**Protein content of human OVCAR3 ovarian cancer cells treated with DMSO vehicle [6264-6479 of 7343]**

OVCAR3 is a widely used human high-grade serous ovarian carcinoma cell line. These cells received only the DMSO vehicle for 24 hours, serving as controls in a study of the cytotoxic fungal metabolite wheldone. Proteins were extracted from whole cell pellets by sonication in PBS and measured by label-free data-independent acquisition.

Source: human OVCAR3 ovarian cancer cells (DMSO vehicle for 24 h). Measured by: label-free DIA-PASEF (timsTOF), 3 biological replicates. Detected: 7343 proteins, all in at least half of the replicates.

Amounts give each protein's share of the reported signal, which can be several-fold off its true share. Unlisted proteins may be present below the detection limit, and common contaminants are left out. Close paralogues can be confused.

UBFD1 (Ubiquitin domain-containing protein UBFD1): 9.4 ppm; SNX15 (Sorting nexin-15): 9.4 ppm; GPX7 (Glutathione peroxidase 7): 9.4 ppm, seen in 2 of 3; NEURL4 (Neuralized-like protein 4): 9.4 ppm; UQCC6 (Ubiquinol-cytochrome c reductase complex assembly factor 6): 9.4 ppm; HS1BP3 (HCLS1-binding protein 3): 9.4 ppm; SS18L2 (SS18-like protein 2): 9.4 ppm; ELMO2 (Engulfment and cell motility protein 2): 9.4 ppm; ING1 (Inhibitor of growth protein 1): 9.4 ppm; R3HCC1 (R3H and coiled-coil domain-containing protein 1): 9.4 ppm; CREBBP (CREB-binding protein): 9.4 ppm; THAP11 (THAP domain-containing protein 11): 9.4 ppm; GDPD3 (Lysophospholipase D GDPD3): 9.3 ppm, seen in 2 of 3; ARMC8 (Armadillo repeat-containing protein 8): 9.3 ppm; RAB4B (Ras-related protein Rab-4B): 9.3 ppm; MGRN1 (E3 ubiquitin-protein ligase MGRN1): 9.3 ppm; MET (Hepatocyte growth factor receptor): 9.3 ppm; PHKB (Phosphorylase b kinase regulatory subunit beta): 9.3 ppm; CTH (Cystathionine gamma-lyase): 9.3 ppm; SLC39A1 (Zinc transporter ZIP1): 9.3 ppm; DLGAP4 (Disks large-associated protein 4): 9.3 ppm; MVP (Major vault protein): 9.3 ppm; SLC25A39 (Mitochondrial glutathione transporter SLC25A39): 9.3 ppm; CAMK1D (Calcium/calmodulin-dependent protein kinase type 1D): 9.3 ppm.
STEEP1 (STING ER exit protein): 9.3 ppm, seen in 2 of 3; POT1 (Protection of telomeres protein 1): 9.3 ppm; CDK5RAP2 (CDK5 regulatory subunit-associated protein 2): 9.3 ppm; BCHE (Cholinesterase): 9.3 ppm; ZFYVE19 (Abscission/NoCut checkpoint regulator): 9.3 ppm; CHEK1 (Serine/threonine-protein kinase Chk1): 9.3 ppm; HPS6 (BLOC-2 complex member HPS6): 9.3 ppm; PPP2CB (Serine/threonine-protein phosphatase 2A catalytic subunit beta isoform): 9.3 ppm; ASL (Argininosuccinate lyase): 9.2 ppm; NBEAL1 (Neurobeachin-like protein 1): 9.2 ppm; ASB3 (Ankyrin repeat and SOCS box protein 3): 9.2 ppm; ATG101 (Autophagy-related protein 101): 9.2 ppm; VPS37A (Vacuolar protein sorting-associated protein 37A): 9.2 ppm; CCDC102A (Coiled-coil domain-containing protein 102A): 9.2 ppm; SP110 (Sp110 nuclear body protein): 9.2 ppm; ZNF316 (Zinc finger protein 316): 9.2 ppm; TSC2 (Tuberin): 9.2 ppm; GORAB (RAB6-interacting golgin): 9.2 ppm; TGFBR3 (Transforming growth factor beta receptor type 3): 9.2 ppm; NR3C1 (Glucocorticoid receptor): 9.2 ppm; KIF5A (Kinesin heavy chain isoform 5A): 9.2 ppm; C1orf198 (Uncharacterized protein C1orf198): 9.2 ppm; EFNB1 (Ephrin-B1): 9.2 ppm; SYNGR1 (Synaptogyrin-1): 9.2 ppm.
VGLL4 (Transcription cofactor vestigial-like protein 4): 9.2 ppm; WDR37 (WD repeat-containing protein 37): 9.2 ppm; SPTLC3 (Serine palmitoyltransferase 3): 9.2 ppm; NECAP2 (Adaptin ear-binding coat-associated protein 2): 9.2 ppm; GEMIN2 (Gem-associated protein 2): 9.1 ppm; MAP2K7 (Dual specificity mitogen-activated protein kinase kinase 7): 9.1 ppm; INPP5A (Inositol polyphosphate-5-phosphatase A): 9.1 ppm; KDM5B (Lysine-specific demethylase 5B): 9.1 ppm; MYH11 (Myosin-11): 9.1 ppm; CPPED1 (Serine/threonine-protein phosphatase CPPED1): 9.1 ppm; RUNX2 (Runt-related transcription factor 2): 9.1 ppm; SNX19 (Sorting nexin-19): 9.1 ppm; MAP4K5 (Mitogen-activated protein kinase kinase kinase kinase 5): 9.1 ppm; CDK6 (Cyclin-dependent kinase 6): 9.1 ppm; DENND6A (Protein DENND6A): 9.1 ppm; CNNM2 (Metal transporter CNNM2): 9.1 ppm; UBAP1 (Ubiquitin-associated protein 1): 9.1 ppm; NR2F2 (COUP transcription factor 2): 9.1 ppm; NR2C2 (Nuclear receptor subfamily 2 group C member 2): 9.1 ppm; NECAP1 (Adaptin ear-binding coat-associated protein 1): 9.1 ppm; CHD9 (Chromodomain-helicase-DNA-binding protein 9): 9.1 ppm; DOHH (Deoxyhypusine hydroxylase): 9.1 ppm; AGMAT (Guanidino acid hydrolase, mitochondrial): 9.1 ppm; TOPORS (E3 ubiquitin-protein ligase Topors): 9.1 ppm.
ITPK1 (Inositol-tetrakisphosphate 1-kinase): 9.1 ppm; ERO1B (ERO1-like protein beta): 9.1 ppm; CCN1 (CCN family member 1): 9.1 ppm; LRRC57 (Leucine-rich repeat-containing protein 57): 9 ppm; CCT6B (T-complex protein 1 subunit zeta-2): 9 ppm; ZNF280D (Zinc finger protein 280D): 9 ppm; AUH (Methylglutaconyl-CoA hydratase, mitochondrial): 9 ppm; SRGAP1 (SLIT-ROBO Rho GTPase-activating protein 1): 9 ppm; TBPL1 (TATA box-binding protein-like 1): 9 ppm; PARP12 (Protein mono-ADP-ribosyltransferase PARP12): 8.9 ppm; ZNF579 (Zinc finger protein 579): 8.9 ppm; TRPM7 (Transient receptor potential cation channel subfamily M member 7): 8.9 ppm; RAD1 (Cell cycle checkpoint protein RAD1): 8.9 ppm; FBXO21 (F-box only protein 21): 8.9 ppm; TSPAN4 (Tetraspanin-4): 8.9 ppm; MED6 (Mediator of RNA polymerase II transcription subunit 6): 8.9 ppm; GEMIN8 (Gem-associated protein 8): 8.9 ppm; RWDD1 (RWD domain-containing protein 1): 8.9 ppm; RHOBTB3 (Rho-related BTB domain-containing protein 3): 8.9 ppm; WNT5A (Protein Wnt-5a): 8.9 ppm; ZNF281 (Zinc finger protein 281): 8.9 ppm; Q6ZSR9 (Uncharacterized protein FLJ45252): 8.9 ppm; RAB33B (Ras-related protein Rab-33B): 8.9 ppm; ZCRB1 (Zinc finger CCHC-type and RNA-binding motif-containing protein 1): 8.9 ppm.
HMBS (Porphobilinogen deaminase): 8.9 ppm; CRIPT (Cysteine-rich PDZ-binding protein): 8.9 ppm; SLC52A2 (Solute carrier family 52, riboflavin transporter, member 2): 8.9 ppm; RTKN (Rhotekin): 8.9 ppm; TNS1 (Tensin-1): 8.9 ppm; CEP72 (Centrosomal protein of 72 kDa): 8.8 ppm; ABHD13 (Protein ABHD13): 8.8 ppm; ADISSP (Adipose-secreted signaling protein): 8.8 ppm; EXT1 (Exostosin-1): 8.8 ppm; TXNDC11 (Thioredoxin domain-containing protein 11): 8.8 ppm; SETMAR (Histone-lysine N-methyltransferase SETMAR): 8.8 ppm; SASS6 (Spindle assembly abnormal protein 6 homolog): 8.8 ppm; GTSE1 (G2 and S phase-expressed protein 1): 8.8 ppm; RAD17 (Cell cycle checkpoint protein RAD17): 8.8 ppm; YTHDF1 (YTH domain-containing family protein 1): 8.8 ppm; RFTN1 (Raftlin): 8.8 ppm; CERS1 (Ceramide synthase 1): 8.8 ppm; BTN2A1 (Butyrophilin subfamily 2 member A1): 8.8 ppm; ITPRIP (Inositol 1,4,5-trisphosphate receptor-interacting protein): 8.7 ppm; STAM2 (Signal transducing adapter molecule 2): 8.7 ppm; IFI30 (Gamma-interferon-inducible lysosomal thiol reductase): 8.7 ppm; PAPOLG (Poly(A) polymerase gamma): 8.7 ppm; MASTL (Serine/threonine-protein kinase greatwall): 8.7 ppm; RSRC2 (Arginine/serine-rich coiled-coil protein 2): 8.7 ppm.
CINP (Cyclin-dependent kinase 2-interacting protein): 8.7 ppm; HOXC10 (Homeobox protein Hox-C10): 8.7 ppm; NBR1 (Next to BRCA1 gene 1 protein): 8.7 ppm; ZDHHC6 (Palmitoyltransferase ZDHHC6): 8.7 ppm; NUDT2 (Bis(5'-nucleosyl)-tetraphosphatase [asymmetrical]): 8.7 ppm; SIDT2 (SID1 transmembrane family member 2): 8.7 ppm; MYBL2 (Myb-related protein B): 8.7 ppm; DCK (Deoxycytidine kinase): 8.6 ppm; TMEM167B (Protein kish-B): 8.6 ppm; CLCN5 (H(+)/Cl(-) exchange transporter 5): 8.6 ppm; PDXP (Chronophin): 8.6 ppm; EEF1AKMT2 (EEF1A lysine methyltransferase 2): 8.6 ppm, seen in 2 of 3; ARRB1 (Beta-arrestin-1): 8.6 ppm; PRKD3 (Serine/threonine-protein kinase D3): 8.6 ppm; TYW5 (tRNA wybutosine-synthesizing protein 5): 8.6 ppm; SELENOM (Selenoprotein M): 8.6 ppm; JMJD4 (2-oxoglutarate and iron-dependent oxygenase JMJD4): 8.6 ppm; TM7SF3 (Transmembrane 7 superfamily member 3): 8.6 ppm; NAA30 (N-alpha-acetyltransferase 30): 8.6 ppm; RABEP2 (Rab GTPase-binding effector protein 2): 8.6 ppm; CIC (Protein capicua homolog): 8.6 ppm; ATF6 (Cyclic AMP-dependent transcription factor ATF-6 alpha): 8.6 ppm; BAP1 (Ubiquitin carboxyl-terminal hydrolase BAP1): 8.6 ppm; RAB39B (Ras-related protein Rab-39B): 8.6 ppm.
TTK (Dual specificity protein kinase TTK): 8.6 ppm; PYROXD1 (Pyridine nucleotide-disulfide oxidoreductase domain-containing protein 1): 8.6 ppm; ZBED1 (E3 SUMO-protein ligase ZBED1): 8.6 ppm; NGLY1 (Peptide-N(4)-(N-acetyl-beta-glucosaminyl)asparagine amidase): 8.6 ppm; GPALPP1 (GPALPP motifs-containing protein 1): 8.5 ppm; ALKBH1 (Nucleic acid dioxygenase ALKBH1): 8.5 ppm; RNFT1 (E3 ubiquitin-protein ligase RNFT1): 8.5 ppm; EEF2K (Eukaryotic elongation factor 2 kinase): 8.5 ppm; DPH2 (2-(3-amino-3-carboxypropyl)histidine synthase subunit 2): 8.5 ppm; NABP2 (SOSS complex subunit B1): 8.5 ppm; MICALL1 (MICAL-like protein 1): 8.5 ppm, seen in 2 of 3; MID1IP1 (Mid1-interacting protein 1): 8.5 ppm; RFX5 (DNA-binding protein RFX5): 8.5 ppm; CEP250 (Centrosome-associated protein CEP250): 8.5 ppm; FOXP4 (Forkhead box protein P4): 8.5 ppm; NUMBL (Numb-like protein): 8.5 ppm; ZNF768 (Zinc finger protein 768): 8.5 ppm; TJAP1 (Tight junction-associated protein 1): 8.5 ppm; ARL6 (ADP-ribosylation factor-like protein 6): 8.4 ppm; GTF3C6 (General transcription factor 3C polypeptide 6): 8.4 ppm; FCSK (L-fucose kinase): 8.4 ppm, seen in 2 of 3; COMMD5 (COMM domain-containing protein 5): 8.4 ppm; BRPF3 (Bromodomain and PHD finger-containing protein 3): 8.4 ppm; ASPHD2 (Aspartate beta-hydroxylase domain-containing protein 2): 8.4 ppm.
NUDT8 (Mitochondrial coenzyme A diphosphatase NUDT8): 8.4 ppm; AKAP10 (A-kinase anchor protein 10, mitochondrial): 8.4 ppm; CCNDBP1 (Cyclin-D1-binding protein 1): 8.4 ppm, seen in 2 of 3; NAAA (N-acylethanolamine-hydrolyzing acid amidase): 8.4 ppm; DEPDC1 (DEP domain-containing protein 1A): 8.4 ppm; EME1 (Structure-specific endonuclease subunit EME1): 8.4 ppm; PANK3 (Pantothenate kinase 3): 8.4 ppm; CABIN1 (Calcineurin-binding protein cabin-1): 8.3 ppm; RIOK3 (Serine/threonine-protein kinase RIO3): 8.3 ppm; EHBP1 (EH domain-binding protein 1): 8.3 ppm; RALGAPA1 (Ral GTPase-activating protein subunit alpha-1): 8.3 ppm; ZFYVE9 (Zinc finger FYVE domain-containing protein 9): 8.3 ppm; SCRN3 (Secernin-3): 8.3 ppm; LIFR (Leukemia inhibitory factor receptor): 8.3 ppm; CHSY1 (Chondroitin sulfate synthase 1): 8.3 ppm; PEX10 (Peroxisome biogenesis factor 10): 8.3 ppm; TPD52L1 (Tumor protein D53): 8.3 ppm; DYNLT3 (Dynein light chain Tctex-type 3): 8.3 ppm; RAD54L2 (Helicase ARIP4): 8.3 ppm; CNTN1 (Contactin-1): 8.3 ppm; GRAMD1B (Protein Aster-B): 8.3 ppm; UBTD2 (Ubiquitin domain-containing protein 2): 8.2 ppm; RBMS2 (RNA-binding motif, single-stranded-interacting protein 2): 8.2 ppm; ARHGAP12 (Rho GTPase-activating protein 12): 8.2 ppm.
ZNF131 (Zinc finger protein 131): 8.2 ppm; NEK9 (Serine/threonine-protein kinase Nek9): 8.2 ppm; ABCA3 (Phospholipid-transporting ATPase ABCA3): 8.2 ppm; PKN3 (Serine/threonine-protein kinase N3): 8.2 ppm; AP5Z1 (AP-5 complex subunit zeta-1): 8.2 ppm; PPP3R1 (Calcineurin subunit B type 1): 8.2 ppm; CCDC117 (Coiled-coil domain-containing protein 117): 8.2 ppm; ZHX3 (Zinc fingers and homeoboxes protein 3): 8.2 ppm; MANBA (Beta-mannosidase): 8.2 ppm; TINAGL1 (Tubulointerstitial nephritis antigen-like): 8.2 ppm; CIAO3 (Cytosolic iron-sulfur assembly component 3): 8.1 ppm; RABL2A/RABL2B (Rab-like protein 2A): 8.1 ppm; HSP90AA2P (Heat shock protein HSP 90-alpha A2): 8.1 ppm; RECQL4 (ATP-dependent DNA helicase Q4): 8.1 ppm; SGTB (Small glutamine-rich tetratricopeptide repeat-containing protein beta): 8.1 ppm; NFAT5 (Nuclear factor of activated T-cells 5): 8.1 ppm; TTL (Tubulin--tyrosine ligase): 8.1 ppm; NSD1 (Histone-lysine N-methyltransferase, H3 lysine-36 specific): 8.1 ppm; BLOC1S5 (Biogenesis of lysosome-related organelles complex 1 subunit 5): 8.1 ppm, seen in 2 of 3; LGALSL (Galectin-related protein): 8.1 ppm; OTUD7B (OTU domain-containing protein 7B): 8.1 ppm; NRBF2 (Nuclear receptor-binding factor 2): 8.1 ppm; PLEKHM2 (Pleckstrin homology domain-containing family M member 2): 8.1 ppm; FBN2 (Fibrillin-2): 8.1 ppm.